## GSTT2, glutathione transferase in Macaca mulatta [G8F1C9]

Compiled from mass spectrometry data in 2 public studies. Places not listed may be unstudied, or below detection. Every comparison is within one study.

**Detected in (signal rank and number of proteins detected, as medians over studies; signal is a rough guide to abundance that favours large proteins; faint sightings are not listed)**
• entorhinal cortex [#540 of 1300 (1 study)]
• pituitary gland [#1400 of 7200 (1 study)]
• primary visual cortex [#610 of 1200 (1 study)]